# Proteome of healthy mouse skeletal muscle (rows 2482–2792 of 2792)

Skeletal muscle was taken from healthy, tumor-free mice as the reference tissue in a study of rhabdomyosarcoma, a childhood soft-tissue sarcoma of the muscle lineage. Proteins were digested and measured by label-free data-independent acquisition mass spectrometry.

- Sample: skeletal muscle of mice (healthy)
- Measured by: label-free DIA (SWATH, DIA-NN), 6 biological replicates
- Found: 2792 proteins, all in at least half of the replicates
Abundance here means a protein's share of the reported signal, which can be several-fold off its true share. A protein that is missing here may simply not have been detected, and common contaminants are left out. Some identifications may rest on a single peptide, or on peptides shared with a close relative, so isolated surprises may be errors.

Large ribosomal subunit protein mL46 (Mrpl46): 7.9 ppm; ARF GTPase-activating protein GIT2 (Git2): 7.9 ppm; Catechol O-methyltransferase domain-containing protein 1 (Comtd1): 7.9 ppm; Protein farnesyltransferase subunit beta (Fntb): 7.9 ppm; TBC1 domain family member 1 (Tbc1d1): 7.9 ppm; Peroxisomal acyl-coenzyme A oxidase 1 (Acox1): 7.9 ppm; Transmembrane protein 223 (Tmem223): 7.9 ppm; E3 ubiquitin-protein ligase ARIH2 (Arih2): 7.8 ppm; Nucleoporin 205 (Nup205): 7.8 ppm; Large ribosomal subunit protein bL21m (Mrpl21): 7.8 ppm; Cytochrome b-245 chaperone 1 (Cybc1): 7.8 ppm; UV radiation resistance-associated protein (Uvrag): 7.8 ppm; Microtubule-associated protein 1 light chain 3 beta (Map1lc3b): 7.7 ppm; Choline/ethanolamine kinase (Chkb): 7.7 ppm; Ubiquitin carboxyl-terminal hydrolase 7 (Usp7): 7.7 ppm; Septin-8 (Septin8): 7.7 ppm; Cytohesin-3 (Cyth3): 7.6 ppm; Dual E2 ubiquitin-conjugating enzyme/E3 ubiquitin-protein ligase BIRC6 (Birc6): 7.6 ppm; Protein NDRG3 (Ndrg3): 7.6 ppm; Ribosomal L1 domain-containing protein 1 (Rsl1d1): 7.5 ppm.
Translation initiation factor eIF2B subunit delta (Eif2b4): 7.5 ppm; Atlastin-3 (Atl3): 7.5 ppm; Selenoprotein W (Selenow): 7.5 ppm; SH3 domain-containing kinase-binding protein 1 (Sh3kbp1): 7.5 ppm; Tudor-interacting repair regulator protein (Nudt16l1): 7.5 ppm; N-alpha-acetyltransferase 20 (Naa20): 7.5 ppm; Utrophin (Utrn): 7.4 ppm; Serine/threonine-protein phosphatase 6 regulatory subunit 2 (Ppp6r2): 7.4 ppm; GPI-anchor transamidase component PIGS (Pigs): 7.4 ppm; V-type proton ATPase subunit F (Atp6v1f): 7.4 ppm; m7GpppX diphosphatase (Dcps): 7.4 ppm; Pirin (Pir): 7.4 ppm; Ras-related protein Rab-9A (Rab9a): 7.3 ppm; GPI-anchor transamidase (Pigk): 7.3 ppm; Tropomodulin-1 (Tmod1): 7.3 ppm; Protein phosphatase PTC7 homolog (Pptc7): 7.3 ppm; Dolichyl-diphosphooligosaccharide--protein glycosyltransferase subunit TMEM258 (Tmem258): 7.3 ppm; Tenascin (Tnc): 7.2 ppm; Protein-lysine methyltransferase METTL21C (Mettl21c): 7.2 ppm; Rho GTPase-activating protein 1 (Arhgap1): 7.2 ppm.
Microfibrillar-associated protein 5 (Mfap5): 7.2 ppm; Spartin (Spart): 7.2 ppm; Pyrroline-5-carboxylate reductase 2 (Pycr2): 7.2 ppm; IgG receptor FcRn large subunit p51 (Fcgrt): 7.1 ppm; Transcription elongation factor A protein 1 (Tcea1): 7.1 ppm; Serine/threonine-protein phosphatase 2A 56 kDa regulatory subunit epsilon isoform (Ppp2r5e): 7.1 ppm; Protoporphyrinogen oxidase (Ppox): 7.1 ppm; Heparin cofactor 2 (Serpind1): 7.1 ppm; Hydroxyacid-oxoacid transhydrogenase, mitochondrial (Adhfe1): 7.1 ppm; Syncoilin (Sync): 7.1 ppm; Signal transducer and activator of transcription 1 (Stat1): 7.1 ppm; Electron transfer flavoprotein regulatory factor 1 (Etfrf1): 7 ppm; Laminin subunit alpha-4 (Lama4): 7 ppm; Protein transport protein Sec24A (Sec24a): 7 ppm; Large ribosomal subunit protein mL66 (Mrps18a): 7 ppm; Mitochondrial import inner membrane translocase subunit Tim13 (Timm13): 6.9 ppm; Arachidonate 5-lipoxygenase-activating protein (Alox5ap): 6.9 ppm; Macrophage-capping protein (Capg): 6.9 ppm; Vacuolar protein sorting-associated protein 45 (Vps45): 6.9 ppm; Ectonucleoside triphosphate diphosphohydrolase 1 (Entpd1): 6.9 ppm.
Selenide, water dikinase 2 (Sephs2): 6.9 ppm; mRNA cap guanine-N(7) methyltransferase (Rnmt): 6.9 ppm; Coronin-1A (Coro1a): 6.8 ppm; Peptidyl-prolyl cis-trans isomerase FKBP8 (Fkbp8): 6.8 ppm; Adenosine 5'-monophosphoramidase HINT2 (Hint2): 6.8 ppm; Glutamine--fructose-6-phosphate aminotransferase [isomerizing] 1 (Gfpt1): 6.8 ppm; LYR motif-containing protein 4 (Lyrm4): 6.8 ppm; HEAT repeat-containing protein 3 (Heatr3): 6.8 ppm; ELMO domain-containing protein 2 (Elmod2): 6.7 ppm; eEF1A lysine and N-terminal methyltransferase (Mettl13): 6.7 ppm; Protein archease (Zbtb8os): 6.7 ppm; Ankyrin repeat and SOCS box protein 14 (Asb14): 6.7 ppm; Polymerase delta-interacting protein 2 (Poldip2): 6.7 ppm; Glutamate--cysteine ligase catalytic subunit (Gclc): 6.7 ppm; Afamin (Afm): 6.7 ppm; Lysosomal acid glucosylceramidase (Gba1): 6.7 ppm; Ubiquilin-2 (Ubqln2): 6.6 ppm; Neurolysin, mitochondrial (Nln): 6.6 ppm; Syntaxin-12 (Stx12): 6.6 ppm; BRISC complex subunit Abraxas 2 (Abraxas2): 6.5 ppm.
Vitronectin (Vtn): 6.5 ppm; YTH domain-containing family protein 3 (Ythdf3): 6.5 ppm; Hormone-sensitive lipase (Lipe): 6.5 ppm; UBX domain-containing protein 4 (Ubxn4): 6.5 ppm; U2 small nuclear ribonucleoprotein A' (Snrpa1): 6.4 ppm; Proteasome activator complex subunit 4 (Psme4): 6.4 ppm; V-type proton ATPase 116 kDa subunit a 1 (Atp6v0a1): 6.4 ppm; Stromal cell-derived factor 2 (Sdf2): 6.3 ppm; F-box only protein 22 (Fbxo22): 6.3 ppm; Transforming acidic coiled-coil-containing protein 2 (Tacc2): 6.2 ppm; G-rich sequence factor 1 (Grsf1): 6.2 ppm; Broad substrate specificity ATP-binding cassette transporter ABCG2 (Abcg2): 6.2 ppm; Estradiol 17-beta-dehydrogenase 11 (Hsd17b11): 6.1 ppm; Large ribosomal subunit protein uL23m (Mrpl23): 6.1 ppm; Coiled-coil domain-containing protein 124 (Ccdc124): 6.1 ppm; Serrate RNA effector molecule homolog (Srrt): 6 ppm; Equilibrative nucleoside transporter 1 (Slc29a1): 6 ppm; Epsin-1 (Epn1): 6 ppm; Serine/threonine-protein kinase MRCK beta (Cdc42bpb): 6 ppm; Bax inhibitor 1 (Tmbim6): 6 ppm.
Twinfilin-1 (Twf1): 6 ppm; Gamma-aminobutyric acid receptor-associated protein-like 2 (Gabarapl2): 6 ppm; Peroxisomal N(1)-acetyl-spermine/spermidine oxidase (Paox): 6 ppm; Beta-hexosaminidase subunit alpha (Hexa): 5.9 ppm; Multifunctional protein CAD (Cad): 5.9 ppm; Kinesin family member 13B (Kif13b): 5.9 ppm; Aldehyde dehydrogenase family 3 member A2 (Aldh3a2): 5.9 ppm; Ubiquitin carboxyl-terminal hydrolase 10 (Usp10): 5.9 ppm; BRO1 domain-containing protein BROX (Brox): 5.8 ppm; Chaperone Ric-8A (Ric8a): 5.8 ppm; Lactadherin (Mfge8): 5.8 ppm; Protein wntless homolog (Wls): 5.7 ppm; tRNA N6-adenosine threonylcarbamoyltransferase (Osgep): 5.7 ppm; Tetratricopeptide repeat protein 1 (Ttc1): 5.7 ppm; Inositol-3-phosphate synthase 1 (Isyna1): 5.7 ppm; Spermine oxidase (Smox): 5.6 ppm; Molybdopterin synthase catalytic subunit (Mocs2): 5.6 ppm; Nucleolysin TIAR (Tial1): 5.6 ppm; Proteasome assembly chaperone 2 (Psmg2): 5.6 ppm; Protein-lysine N-trimethyltransferase SMYD5 (Smyd5): 5.6 ppm.
Thioredoxin domain-containing protein 9 (Txndc9): 5.6 ppm; UDP-N-acetylhexosamine pyrophosphorylase (Uap1): 5.5 ppm; Obscurin-like protein 1 (Obsl1): 5.5 ppm; Glutathione S-transferase theta-1 (Gstt1): 5.5 ppm; Collagen alpha-1(IV) chain (Col4a1): 5.5 ppm; BCL2/adenovirus E1B 19 kDa protein-interacting protein 3 (Bnip3): 5.5 ppm; Protein fem-1 homolog A-A (Fem1aa): 5.5 ppm; Metaxin-2 (Mtx2): 5.4 ppm; ADP-ribosylation factor-binding protein GGA1 (Gga1): 5.4 ppm; Phosphatidate phosphatase LPIN1 (Lpin1): 5.4 ppm; Replication protein A 32 kDa subunit (Rpa2): 5.4 ppm; Transportin-3 (Tnpo3): 5.4 ppm; Uncharacterized protein C4orf54 homolog (E0CYV9): 5.4 ppm; Ubiquinol-cytochrome c reductase complex assembly factor 1 (Uqcc1): 5.4 ppm; Mitochondrial coenzyme A transporter SLC25A42 (Slc25a42): 5.4 ppm; Kallikrein 1-related peptidase b16 (Klk1b16): 5.4 ppm; Vesicle transport protein GOT1B (Golt1b): 5.3 ppm; ATP-dependent clpX-like chaperone, mitochondrial (Clpx): 5.3 ppm; Retinol dehydrogenase 13 (Rdh13): 5.3 ppm; Serine hydrolase-like protein (Serhl): 5.3 ppm.
BUB3-interacting and GLEBS motif-containing protein ZNF207 (Znf207): 5.3 ppm; Lysophosphatidylserine lipase ABHD12 (Abhd12): 5.3 ppm; Phosphatidylglycerophosphatase and protein-tyrosine phosphatase 1 (Ptpmt1): 5.2 ppm; Hippocalcin-like protein 1 (Hpcal1): 5.2 ppm; OTU domain-containing protein 4 (Otud4): 5.2 ppm; Arfaptin-1 (Arfip1): 5.2 ppm; Protein NDRG1 (Ndrg1): 5.2 ppm; Coronin-1C (Coro1c): 5.1 ppm; Tapasin (Tapbp): 5.1 ppm; Galectin-3 (Lgals3): 5.1 ppm; Large ribosomal subunit protein mL63 (Mrpl57): 5.1 ppm; Elongator complex protein 3 (Elp3): 5.1 ppm; Tubulin-specific chaperone D (Tbcd): 5.1 ppm; Nucleolar RNA helicase 2 (Ddx21): 5.1 ppm; Sphingosine-1-phosphate lyase 1 (Sgpl1): 4.9 ppm; Splicing factor 3A subunit 1 (Sf3a1): 4.9 ppm; Nucleolar protein 58 (Nop58): 4.9 ppm; Ribosomal protein eL22-like 1 (Rpl22l1): 4.9 ppm; TLC domain-containing protein 4 (Tlcd4): 4.9 ppm; Selenocysteine-specific elongation factor (Eefsec): 4.9 ppm.
Elongation factor-like GTPase 1 (Efl1): 4.9 ppm; Splicing factor 3A subunit 3 (Sf3a3): 4.8 ppm; RIKEN cDNA 2310061I04 gene (2310061I04Rik): 4.8 ppm; Small nuclear ribonucleoprotein G (Snrpg): 4.8 ppm; WD repeat-containing protein 26 (Wdr26): 4.8 ppm; Major facilitator superfamily domain-containing protein 3 (Mfsd3): 4.8 ppm; Multidrug resistance-associated protein 1 (Abcc1): 4.7 ppm; Coiled-coil domain-containing protein 22 (Ccdc22): 4.7 ppm; F-box and leucine-rich protein 22 (Fbxl22): 4.7 ppm; Multiple inositol polyphosphate phosphatase 1 (Minpp1): 4.7 ppm; Core-binding factor subunit beta (Cbfb): 4.7 ppm; Glutathione S-transferase A3 (Gsta3): 4.6 ppm; Ras-related protein Rab-8B (Rab8b): 4.6 ppm; Proteasome subunit beta type-8 (Psmb8): 4.6 ppm; Nuclear pore complex protein Nup155 (Nup155): 4.6 ppm; Ubiquitin carboxyl-terminal hydrolase 19 (Usp19): 4.6 ppm; Endoplasmic reticulum-Golgi intermediate compartment protein 3 (Ergic3): 4.6 ppm; Striatin-interacting protein 1 (Strip1): 4.6 ppm; Cleavage and polyadenylation specificity factor subunit 5 (Nudt21): 4.6 ppm; Cell division cycle 5-like protein (Cdc5l): 4.5 ppm.
Phospholipid phosphatase 3 (Plpp3): 4.5 ppm; Translation initiation factor IF-2, mitochondrial (Mtif2): 4.5 ppm; Etoposide-induced protein 2.4 (Ei24): 4.5 ppm; Anamorsin (Ciapin1): 4.5 ppm; Lambda-crystallin homolog (Cryl1): 4.5 ppm; ATP-dependent zinc metalloprotease YME1L1 (Yme1l1): 4.5 ppm; ATP synthase mitochondrial F1 complex assembly factor 1 (Atpaf1): 4.5 ppm; Serine/threonine-protein kinase mTOR (Mtor): 4.4 ppm; Small ribosomal subunit protein uS5m (Mrps5): 4.4 ppm; Spermidine synthase (Srm): 4.4 ppm; Medium-chain acyl-CoA ligase ACSF2, mitochondrial (Acsf2): 4.4 ppm; Protein MON2 homolog (Mon2): 4.4 ppm; Transcription elongation factor, mitochondrial (Tefm): 4.4 ppm; Large ribosomal subunit protein mL50 (Mrpl50): 4.4 ppm; RNA binding protein fox-1 homolog 2 (Rbfox2): 4.3 ppm; Large ribosomal subunit protein uL3m (Mrpl3): 4.3 ppm; Guanine nucleotide-binding protein G(i) subunit alpha-3 (Gnai3): 4.3 ppm; Protein LSM14 homolog A (Lsm14a): 4.3 ppm; Costars family protein ABRACL (Abracl): 4.2 ppm; Chromatin target of PRMT1 protein (Chtop): 4.2 ppm.
Phosphatidylinositol-glycan-specific phospholipase D (Gpld1): 4.2 ppm; Sulfotransferase 1A1 (Sult1a1): 4.1 ppm; Immunoglobulin kappa variable 17-127 (Igkv17-121): 4.1 ppm; EGF-containing fibulin-like extracellular matrix protein 1 (Efemp1): 4.1 ppm; 55 kDa erythrocyte membrane protein (Mpp1): 4.1 ppm; Transducin beta-like protein 2 (Tbl2): 4.1 ppm; Microtubule-associated protein 1S (Map1s): 4 ppm; Mannose-P-dolichol utilization defect 1 protein (Mpdu1): 4 ppm; WD40 repeat-containing protein SMU1 (Smu1): 4 ppm; Nucleotide exchange factor SIL1 (Sil1): 4 ppm; Proline rich basic protein 1 (Prob1): 4 ppm; Large ribosomal subunit protein uL22m (Mrpl22): 3.9 ppm; Carbamoyl-phosphate synthase [ammonia], mitochondrial (Cps1): 3.9 ppm; CUGBP Elav-like family member 2 (Celf2): 3.9 ppm; Periodic tryptophan protein 1 homolog (Pwp1): 3.8 ppm; ADP-ribosylation factor 6 (Arf6): 3.8 ppm; Dol-P-Man:Man(5)GlcNAc(2)-PP-Dol alpha-1,3-mannosyltransferase (Alg3): 3.8 ppm; Translation initiation factor eIF2 assembly protein (Cdc123): 3.8 ppm; 1-acylglycerol-3-phosphate O-acyltransferase ABHD5 (Abhd5): 3.8 ppm; Drebrin-like protein (Dbnl): 3.8 ppm.
Guanine nucleotide-binding protein subunit alpha-13 (Gna13): 3.8 ppm; N-acetylated-alpha-linked acidic dipeptidase 2 (Naalad2): 3.7 ppm; m-AAA protease-interacting protein 1, mitochondrial (Maip1): 3.7 ppm; ATP-binding cassette sub-family C member 4 (Abcc4): 3.7 ppm; Transcription elongation regulator 1 (Tcerg1): 3.7 ppm; Intercellular adhesion molecule 2 (Icam2): 3.6 ppm; Large ribosomal subunit protein mL49 (Mrpl49): 3.6 ppm; Membrane-bound acylglycerophosphatidylinositol O-acyltransferase MBOAT7 (Mboat7): 3.5 ppm; High mobility group protein B3 (Hmgb3): 3.5 ppm; Casein kinase II subunit alpha' (Csnk2a2): 3.5 ppm; Coronin-6 (Coro6): 3.5 ppm; Endophilin-A2 (Sh3gl1): 3.5 ppm; Armadillo repeat-containing protein 8 (Armc8): 3.5 ppm; Protein S100-A16 (S100a16): 3.5 ppm; Glutathione peroxidase 7 (Gpx7): 3.4 ppm; Nitric oxide synthase 1 (Nos1): 3.4 ppm; Cysteine and glycine-rich protein 3 (Csrp3): 3.4 ppm; Guanine nucleotide exchange factor MSS4 (Rabif): 3.4 ppm; ATP-dependent RNA helicase SUPV3L1, mitochondrial (Supv3l1): 3.3 ppm; CLIP-associating protein 2 (Clasp2): 3.3 ppm.
Small ribosomal subunit protein mS40 (Mrps18b): 3.3 ppm; Vomeronasal type-1 receptor (Vmn1r68): 3.2 ppm; Leucine-rich repeat-containing protein 57 (Lrrc57): 3.1 ppm; Catenin delta-1 (Ctnnd1): 3.1 ppm; Oxysterol-binding protein-related protein 9 (Osbpl9): 3.1 ppm; Nuclear factor 1 B-type (Nfib): 3 ppm; SPRY domain-containing protein 7 (Spryd7): 3 ppm; Transport and Golgi organization protein 1 homolog (Mia3): 3 ppm; Serine/threonine-protein phosphatase 6 regulatory subunit 1 (Ppp6r1): 3 ppm; Leucine-rich repeat-containing protein 30 (Lrrc30): 2.8 ppm; ATP-dependent RNA helicase DHX29 (Dhx29): 2.8 ppm; Myosin-11 (Myh11): 2.8 ppm; Extracellular superoxide dismutase [Cu-Zn] (Sod3): 2.8 ppm; Large ribosomal subunit protein bL27m (Mrpl27): 2.8 ppm; Splicing factor 45 (Rbm17): 2.7 ppm; Mitochondrial fission regulator 1-like (Mtfr1l): 2.7 ppm; NAD kinase 2, mitochondrial (Nadk2): 2.7 ppm; Mitochondrial intermediate peptidase (Mipep): 2.6 ppm; ATP-binding cassette sub-family D member 3 (Abcd3): 2.6 ppm; FAD synthase (Flad1): 2.6 ppm.
1-phosphatidylinositol 4,5-bisphosphate phosphodiesterase delta-1 (Plcd1): 2.5 ppm; F-box only protein 3 (Fbxo3): 2.4 ppm; Carbonyl reductase [NADPH] 3 (Cbr3): 2.4 ppm; Mitochondrial chaperone BCS1 (Bcs1l): 2.4 ppm; Immunoglobulin heavy variable 1-31 (Ighv1-31): 2.4 ppm; BRCA2 and CDKN1A-interacting protein (Bccip): 2.4 ppm; Cysteine protease ATG4A (Atg4a): 2.4 ppm; MMS19 nucleotide excision repair protein homolog (Mms19): 2.3 ppm; ATP-dependent translocase ABCB1 (Abcb1b): 2.3 ppm; Carboxypeptidase N subunit 2 (Cpn2): 2.3 ppm; Deoxyribonuclease-1-like 1 (Dnase1l1): 2.3 ppm; N-acetylglucosamine-6-phosphate deacetylase (Amdhd2): 2.2 ppm; Inactive phospholipase C-like protein 2 (Plcl2): 2.2 ppm; Kallikrein 1-related peptidase b9 (Klk1b9): 2.2 ppm; Putative glutathione-specific gamma-glutamylcyclotransferase 2 (Chac2): 2.1 ppm; Small ribosomal subunit protein uS17m (Mrps17): 2.1 ppm; Sterol-4-alpha-carboxylate 3-dehydrogenase, decarboxylating (Nsdhl): 2.1 ppm; Ras-related GTP-binding protein D (Rragd): 2.1 ppm; Calcium uptake protein 1, mitochondrial (Micu1): 2.1 ppm; Histone deacetylase 2 (Hdac2): 2.1 ppm.
Golgi resident protein GCP60 (Acbd3): 2 ppm; Solute carrier family 35 member B1 (Slc35b1): 2 ppm; Sphingomyelin phosphodiesterase 2 (Smpd2): 1.9 ppm; GTPase IMAP family member 4 (Gimap4): 1.9 ppm; Cytochrome c oxidase assembly factor 6 homolog (Coa6): 1.9 ppm; Uridine-cytidine kinase 2 (Uck2): 1.8 ppm; Trafficking protein particle complex subunit 11 (Trappc11): 1.8 ppm; Complement component C1q receptor (Cd93): 1.7 ppm; E3 ubiquitin-protein ligase RNF170 (Rnf170): 1.7 ppm; Zinc transporter SLC39A7 (Slc39a7): 1.6 ppm; E3 ubiquitin-protein ligase CHIP (Stub1): 1.6 ppm; Procollagen galactosyltransferase 1 (Colgalt1): 1.5 ppm; Protein FAM3C (Fam3c): 1.5 ppm; Peroxisomal coenzyme A diphosphatase NUDT7 (Nudt7): 1.5 ppm; Eosinophil peroxidase (Epx): 1.4 ppm; Large ribosomal subunit protein uL13m (Mrpl13): 1.4 ppm; NADH dehydrogenase [ubiquinone] 1 alpha subcomplex assembly factor 4 (Ndufaf4): 1.4 ppm; Large ribosomal subunit protein bL34m (Mrpl34): 1.4 ppm; Alpha-mannosidase 2C1 (Man2c1): 1.4 ppm; Protein zer-1 homolog (Zer1): 1.4 ppm.
Selenoprotein P (Selenop): 1.3 ppm; Sec1 family domain-containing protein 2 (Scfd2): 1.3 ppm; Methionine--tRNA ligase, mitochondrial (Mars2): 1.2 ppm; Sialate O-acetylesterase (Siae): 1.2 ppm; UAP56-interacting factor (Fyttd1): 1.2 ppm; COMM domain-containing protein 3 (Commd3): 1.1 ppm; Large ribosomal subunit protein bL33m (Mrpl33): 0.77 ppm; Uncharacterized protein C6orf47 homolog (D17h6s53e): 0.72 ppm; COX assembly mitochondrial protein homolog (Cmc1): 0.6 ppm; Mitogen-activated protein kinase kinase kinase kinase 4 (Map4k4): 0.59 ppm; Protein BUD31 homolog (Bud31): 0.44 ppm.